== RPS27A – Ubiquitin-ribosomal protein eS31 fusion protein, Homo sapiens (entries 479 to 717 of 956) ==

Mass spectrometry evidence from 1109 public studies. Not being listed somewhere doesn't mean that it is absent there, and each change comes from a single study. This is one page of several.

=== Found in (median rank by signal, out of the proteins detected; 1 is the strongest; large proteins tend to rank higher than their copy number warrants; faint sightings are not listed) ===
  QBI-293 cells  no. 440 of 7000 (1 study)
  COR-L24 cells  no. 490 of 8500 (1 study)
  A549 cells (Homo sapiens with Human adenovirus C serotype 5)  no. 400 of 5600 (1 study)
  SUM159PT cells  no. 420 of 6000 (4 studies, 100 to 2100)
  meninges  no. 280 of 2800 (2 studies, 50 to 520)
  B-ALL cells  no. 230 of 1800 (1 study)
  motor cortex  no. 300 of 3000 (1 study)
  induced hepatocytes  no. 420 of 5900 (1 study)
  NCI-H929 cells  no. 520 of 8500 (1 study)
  oocytes  no. 250 of 1900 (1 study)
  U937 cells  no. 420 of 5400 (6 studies, 46 to 2200)
  osteoblasts  no. 480 of 7100 (1 study)
  Ishikawa cells  no. 470 of 6800 (1 study)
  QH cells  no. 340 of 3500 (1 study)
  endometrium  no. 360 of 4000 (1 study)
  KMS-34 cells  no. 400 of 4700 (1 study)
  metastatic tumor  no. 270 of 2100 (1 study)
  cervical squamous cell carcinoma cells  no. 480 of 6300 (1 study)
  intermediate monocytes  no. 400 of 4100 (1 study)
  HEK293 Flp-In cells  no. 580 of 8400 (1 study)
  Calu-3 cells (Homo sapiens with Severe acute respiratory syndrome coronavirus 2)  no. 550 of 7400 (4 studies, 18 to 790)
  adipocytes  no. 400 of 3700 (2 studies, 35 to 760)
  cortex-derived Silk-Ovarioids  no. 160 of 580 (1 study)
  NBL-S cells  no. 410 of 3900 (1 study)
  VL-17A cells  no. 520 of 6100 (1 study)
  bladder cancer cell lines  no. 470 of 4900 (1 study)
  PANC-1 and stellate cell co-culture  no. 320 of 2200 (1 study)
  SW1710 cells  no. 340 of 2500 (1 study)
  lung  no. 380 of 3100 (7 studies, 21 to 2600)
  MSTO-211H spheroids  no. 130 of 360 (1 study)
  NLF cells  no. 420 of 3600 (1 study)
  uterosacral ligament  no. 210 of 870 (1 study)
  medulla-derived Silk-Ovarioids  no. 170 of 580 (1 study)
  paraganglioma  no. 420 of 3500 (1 study)
  liver spheroids  no. 270 of 1500 (1 study)
  palmar fascia  no. 91 of 160 (1 study)
  Caki-1 cells  no. 300 of 1700 (2 studies, 220 to 380)
  neural stem cells  no. 670 of 8400 (2 studies, 56 to 1300)
  Tig120 fibroblasts  no. 430 of 3500 (1 study)
  SU-DIPGXIII cells  no. 380 of 2600 (1 study)
  NCM460 cells  no. 280 of 1300 (1 study)
  follicular fluid  no. 250 of 980 (1 study)
  OCI-Ly1 cells  no. 710 of 7900 (1 study)
  U1 cells (Homo sapiens with Human immunodeficiency virus 1)  no. 660 of 6400 (1 study)
  internal thoracic artery endothelial cells  no. 460 of 3000 (1 study)
  MUTZ-3 cells  no. 540 of 4200 (1 study)
  TT cells  no. 760 of 8100 (1 study)
  heart left ventricle  no. 550 of 4300 (4 studies, 220 to 3300)
  distal colon  no. 330 of 1600 (1 study)
  Huh7 cells (Homo sapiens with Severe acute respiratory syndrome coronavirus 2)  no. 660 of 5900 (2 studies, 210 to 1100)
  proximal colon  no. 350 of 1600 (1 study)
  coronary artery endothelial cells  no. 490 of 3100 (3 studies, 26 to 540)
  lung microvascular endothelial cells  no. 600 of 4600 (1 study)
  telencephalic organoids  no. 680 of 5900 (1 study)
  carotid artery  no. 320 of 1300 (2 studies, 190 to 450)
  HSMM-C3 cells  no. 590 of 4100 (1 study)
  RT-112 cells  no. 470 of 2600 (2 studies, 380 to 560)
  293T cells  no. 820 of 7600 (1 study)
  lymphoblastoid cells  no. 570 of 3600 (2 studies, 280 to 850)
  Flp-In 293 cells  no. 850 of 7700 (1 study)
  SW480 and SW620 cells  no. 590 of 3700 (1 study)
  myotubes  no. 680 of 4800 (1 study)
  prostate tumor xenograft  no. 380 of 1500 (1 study)
  HBLAK cells  no. 480 of 2400 (1 study)
  293T cells (Homo sapiens with Severe acute respiratory syndrome coronavirus 2)  no. 860 of 7600 (1 study)
  neural retina  no. 280 of 810 (1 study)
  WM239A cells  no. 840 of 7200 (1 study)
  trophoblast stem cells  no. 720 of 5200 (2 studies, 210 to 1200)
  middle temporal gyrus  no. 560 of 3200 (1 study)
  BxPC-3 cells  no. 580 of 3300 (3 studies, 190 to 580)
  iPS cells  no. 630 of 3800 (4 studies, 21 to 650)
  amniotic fluid cells  no. 530 of 2700 (1 study)
  temporal lobe  no. 630 of 3800 (1 study)
  OCI cells  no. 560 of 2900 (1 study)
  sensorimotor cortex  no. 590 of 3200 (1 study)
  placenta  no. 520 of 2500 (1 study)
  A431 cells  no. 930 of 8000 (2 studies, 180 to 1700)
  premotor cortex  no. 630 of 3700 (1 study)
  Huh1 cells  no. 800 of 5900 (2 studies, 110 to 1500)
  VM-Cub-1 cells  no. 510 of 2400 (1 study)
  JJN-3 cells  no. 970 of 8400 (1 study)
  colon mucosa  no. 600 of 3100 (2 studies, 380 to 830)
  terminal ileum  no. 420 of 1500 (1 study)
  parietal cortex  no. 660 of 3700 (1 study)
  LNCaP AI cells  no. 900 of 6700 (1 study)
  astrocytes (Homo sapiens with Human immunodeficiency virus 1 with Severe acute respiratory syndrome coronavirus 2)  no. 820 of 5600 (1 study)
  medulla oblongata  no. 600 of 2900 (1 study)
  mitral valve  no. 480 of 1900 (2 studies, 260 to 700)
  pleura  no. 840 of 5500 (1 study)
  medulloblastoma  no. 1000 of 7700 (2 studies, 23 to 2000)
  astrocytes (Homo sapiens with Severe acute respiratory syndrome coronavirus 2)  no. 860 of 5600 (1 study)
  OSU-CLL cells  no. 340 of 840 (1 study)
  neurons  no. 890 of 5800 (1 study)
  HepaRG cells  no. 560 of 2300 (2 studies, 370 to 760)
  SCaBER cells  no. 860 of 5400 (1 study)
  double-positive cells  no. 910 of 5800 (1 study)
  RH36 cells  no. 780 of 4300 (1 study)
  RC-K8 cells  no. 1100 of 7800 (1 study)
  head and neck squamous cell carcinoma tumor  no. 1200 of 9200 (1 study)
  intervertebral disc  no. 460 of 1400 (1 study)
  anus  no. 670 of 2600 (1 study)
  endothelial cells  no. 690 of 2700 (2 studies, 460 to 920)
  placental villi (Homo sapiens with Zika virus)  no. 770 of 3200 (1 study)
  placental villi  no. 770 of 3200 (1 study)
  cerebellum  no. 780 of 3300 (3 studies, 140 to 1300)
  dental plaque (microbial community with Homo sapiens)  no. 700 of 2500 (1 study)
  Calu-3 cells  no. 1300 of 7400 (2 studies, 760 to 1700)
  NB4 cells  no. 1000 of 4900 (2 studies, 63 to 2000)
  intervertebral disc (Homo sapiens with Mycobacterium tuberculosis)  no. 550 of 1400 (1 study)
  NCI-H1975 cells  no. 1400 of 7900 (1 study)
  mesenchymal stem cells  no. 1300 of 6900 (2 studies, 690 to 1900)
  urinary bladder  no. 1000 of 4600 (1 study)
  skeletal muscle myotubes  no. 910 of 3300 (1 study)
  THP-1 cells (Homo sapiens with Mycobacterium marinum)  no. 880 of 3100 (1 study)
  differentiated SH-SY5Y cells  no. 600 of 1300 (1 study)
  A549 cells (Homo sapiens with Severe acute respiratory syndrome coronavirus 2)  no. 1300 of 6000 (2 studies, 300 to 2300)
  HEK293A cells  no. 1100 of 4400 (1 study)
  seminal vesicle  no. 720 of 1800 (1 study)
  HCA2 fibroblasts  no. 750 of 2000 (1 study)
  SK-BR-3 cells  no. 1300 of 5700 (2 studies, 5 to 2600)
  prostate tumor orthograft (Homo sapiens with Mus musculus)  no. 940 of 3000 (1 study)
  HFFF-TERT fibroblasts (Homo sapiens with Human betaherpesvirus 5)  no. 1400 of 7000 (2 studies, 260 to 2600)
  nasal mucosa  no. 520 of 860 (1 study)
  adrenal medulla  no. 870 of 2400 (1 study)
  myospheres  no. 910 of 2500 (1 study)
  pancreatic stellate cells  no. 940 of 2600 (2 studies, 180 to 1700)
  iPSC-derived astrocytes  no. 1600 of 6800 (2 studies, 37 to 3100)
  glioblastoma stem cells  no. 1100 of 3400 (1 study)
  aortic smooth muscle cells  no. 1400 of 5300 (1 study)
  pericytes  no. 1600 of 6500 (1 study)
  stem cell-derived cardiomyocyte aggregates  no. 1300 of 4000 (1 study)
  occipital cortex  no. 1300 of 3800 (1 study)
  B cells  no. 1500 of 4900 (2 studies, 58 to 2900)
  frontal cortex  no. 1300 of 3700 (3 studies, 120 to 1300)
  bone marrow leukemic blasts  no. 1000 of 2200 (1 study)
  pericytes (Homo sapiens with Human immunodeficiency virus 1 with Severe acute respiratory syndrome coronavirus 2)  no. 1900 of 6500 (1 study)
  pancreatic duct-like organoids  no. 1700 of 5200 (2 studies, 540 to 2900)
  pericytes (Homo sapiens with Severe acute respiratory syndrome coronavirus 2)  no. 2000 of 6500 (1 study)
  cultured breast cell line  no. 2100 of 6900 (1 study)
  SK-MEL-2 cells  no. 2400 of 8000 (1 study)
  SNU-387 cells  no. 2200 of 6300 (2 studies, 13 to 4300)
  ovarian clear cell carcinoma cells  no. 2200 of 6100 (1 study)
  neuroepithelial stem cells  no. 1600 of 3200 (1 study)
  gingival fibroblasts (Homo sapiens with Human alphaherpesvirus 1)  no. 2100 of 5200 (1 study)
  brainstem  no. 1800 of 4000 (1 study)
  NCI-H2030 cells  no. 2300 of 6500 (2 studies, 33 to 4600)
  tonsil  no. 1400 of 2200 (1 study)
  SNU-C5 cells (Homo sapiens with Escherichia coli)  no. 3200 of 9100 (1 study)
  mammary xenograft tumor (Homo sapiens with Mus musculus)  no. 3200 of 8100 (1 study)
  MDA-MB-231-LM2 cells  no. 2700 of 5600 (1 study)
  SNU-C5 cells  no. 3200 of 8000 (1 study)
  olfactory mucosa  no. 2100 of 3300 (1 study)
  hippocampal graft (Homo sapiens with Mus musculus)  no. 3200 of 7600 (1 study)
  THP-1 macrophages (Homo sapiens with Vaccinia virus)  no. 3300 of 7200 (1 study)
  SaOS-2 cells  no. 3200 of 7000 (1 study)
  BLM cells  no. 3500 of 7700 (1 study)
  stem cell-derived cerebral organoids  no. 2900 of 5600 (1 study)
  1BR3-hTERT cells  no. 3400 of 7400 (1 study)
  HFFF-TERT fibroblasts (Homo sapiens with Vaccinia virus)  no. 3500 of 6900 (2 studies, 3300 to 3700)
  HFFF-TERT fibroblasts  no. 3500 of 6900 (2 studies, 3200 to 3800)
  HFF cells infected with parasites (Toxoplasma gondii with Homo sapiens)  no. 2800 of 4000 (1 study)
  entorhinal cortex  no. 3100 of 4800 (1 study)
  HFFF-TERT fibroblasts (Homo sapiens with human cytomegalovirus)  no. 3900 of 7300 (1 study)
  pelvis  no. 3400 of 5400 (1 study)
  CA1 region of hippocampus  no. 3400 of 5300 (1 study)
  SK-MEL-147 cells  no. 4200 of 8000 (1 study)
  iPSC-derived neural cells  no. 4400 of 8300 (1 study)
  Huh7 cells (Homo sapiens with MERS coronavirus)  no. 4200 of 6900 (1 study)
  LPS141 cells  no. 4700 of 8200 (1 study)
  mesangial cells  no. 4300 of 6800 (1 study)
  fibroblasts (Homo sapiens with Human betaherpesvirus 5)  no. 4600 of 6900 (1 study)
  iPSC-derived neuronal cells  no. 4900 of 7600 (1 study)

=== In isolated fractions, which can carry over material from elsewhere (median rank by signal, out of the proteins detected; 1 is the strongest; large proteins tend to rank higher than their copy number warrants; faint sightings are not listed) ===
  neuroblastoma tumoroids, culture medium  no. 1 of 1200 (1 study)
  vascular smooth muscle cells, extracellular vesicles  no. 3 of 3900 (1 study)
  HEK293 cells, Sarkosyl-soluble fraction  no. 6 of 3300 (1 study)
  frontal cortex, sarkosyl-insoluble fraction  no. 5 of 2100 (1 study)
  HD-MB03 cells, nucleus  no. 6 of 2200 (1 study)
  T128 cells, cell surface  no. 7 of 2800 (1 study)
  C91/PL cells, virions (Homo sapiens with Human T-lymphotropic virus 1)  no. 7 of 2100 (1 study)
  RPE1 cells, DNA-protein cross-links  no. 9 of 2200 (1 study)
  tumoroids, culture medium  no. 6 of 760 (1 study)
  SK-MEL-147 cells, extracellular vesicles  no. 5 of 500 (1 study)
  cingulate gyrus, sarkosyl-insoluble fraction  no. 8 of 1100 (1 study)
  glioblastoma cells, mitochondria-associated membranes  no. 23 of 7500 (1 study)
  786-O cells, extracellular vesicles  no. 7 of 690 (1 study)
  MDA-MB-231 cells, perchloric acid-soluble fraction  no. 7 of 540 (1 study)
  spinal microtissues, culture medium  no. 9 of 830 (1 study)
  fibroblasts, mitochondria-enriched membranes  no. 18 of 3100 (1 study)
  kidney organoids, extracellular matrix  no. 24 of 3500 (1 study)
  KBM-7 cells, chromatin  no. 25 of 3200 (1 study)
  induced pluripotent stem cells, culture medium  no. 18 of 1600 (1 study)
  PC-3 cells, extracellular vesicles  no. 23 of 2300 (2 studies, 22 to 24)
  MDA-MB-231 cells, nucleus  no. 33 of 4600 (1 study)
  BxPC-3 cells, extracellular vesicles  no. 30 of 3600 (2 studies, 7 to 52)
  MM.1S cells, cell surface  no. 27 of 2900 (1 study)
  AGS cells, extracellular vesicles  no. 19 of 1400 (1 study)
  Expi293F cells, extracellular vesicles  no. 27 of 2900 (1 study)
  MDA-MB-231 cells, cytosol  no. 34 of 4200 (1 study)
  neuroblastoma xenograft, plasma membrane  no. 38 of 4300 (1 study)
  AMO-1 cells, cell surface  no. 34 of 3400 (1 study)
  AGS cells, extracellular vesicles (Homo sapiens with Helicobacter pylori)  no. 24 of 1600 (1 study)
  naive pluripotent stem cells, chromatin  no. 46 of 5600 (1 study)
  iPSC-derived astrocytes, extracellular vesicles  no. 32 of 2700 (1 study)
  HEK293T cells, polyG inclusions  no. 14 of 520 (1 study)
  LNCaP cells, extracellular vesicles  no. 40 of 3800 (1 study)
  16HBE14o- cells, extracellular vesicles  no. 19 of 830 (1 study)
  RL95-2 cells, extracellular vesicles  no. 25 of 1400 (1 study)
  PLB-985 cells, extracellular vesicles (Homo sapiens with Aspergillus fumigatus)  no. 26 of 1500 (1 study)
  HEK293T cells, extracellular vesicles  no. 32 of 2100 (3 studies, 26 to 69)
  KU812 cells, RNA-binding proteome  no. 26 of 1400 (1 study)
  breast cancer bone metastatic cells, Dact1 condensates  no. 23 of 1100 (1 study)
  HEK293 cells, polysome fractions 11-20  no. 34 of 2300 (1 study)
  U2OS cells, mitochondria-enriched membranes  no. 45 of 3900 (1 study)
  musculoskeletal amyloidoma, Congo red-positive regions  no. 12 of 260 (1 study)
  lung, insoluble fraction  no. 28 of 1400 (1 study)
  MDA-MB-231 cells, membranes  no. 50 of 4300 (1 study)
  HEK293 cells, polysome fractions 9-10  no. 43 of 2900 (1 study)
  U937 cells, culture medium  no. 38 of 2100 (1 study)
  C-33 A cells, cytoplasm  no. 40 of 2300 (1 study)
  THP-1 macrophages, lipid droplets  no. 34 of 1600 (1 study)
  HL-60 cells, SMA-resistant membranes  no. 32 of 1400 (1 study)
  Huh7 cells, polysomes (Homo sapiens with Zika virus)  no. 27 of 960 (1 study)
  PLB-985 cells, extracellular vesicles  no. 34 of 1500 (1 study)
  white matter, extracellular vesicles  no. 53 of 3500 (1 study)
  H1650 cells, culture medium  no. 25 of 730 (1 study)
  brain microvascular endothelial cells, extracellular vesicles (Homo sapiens with Escherichia coli)  no. 33 of 1200 (1 study)
  KG-1a cells, SMA-resistant membranes  no. 50 of 2700 (1 study)
  HEK293T cells, mitochondria  no. 53 of 2900 (1 study)
  adipose-derived mesenchymal stromal cells, culture medium  no. 65 of 3700 (2 studies, 46 to 84)
  HF-TERT fibroblasts, cell surface (Homo sapiens with human cytomegalovirus)  no. 47 of 1700 (1 study)
  T cells, extracellular vesicles  no. 28 of 560 (1 study)
  H1975 cells, culture medium  no. 42 of 1200 (1 study)
  Huh7 cells, polysomes (Homo sapiens with Dengue virus)  no. 36 of 880 (1 study)
  NCCIT cells, membranes  no. 71 of 3400 (1 study)
  MIHA cells, extracellular vesicles  no. 52 of 1800 (1 study)
  H1703 cells, culture medium  no. 41 of 1100 (1 study)
  plasma cells, cell surface  no. 75 of 3500 (1 study)
  SUM159PT cells, lipid droplets  no. 32 of 620 (1 study)
  H2228 cells, culture medium  no. 47 of 1300 (1 study)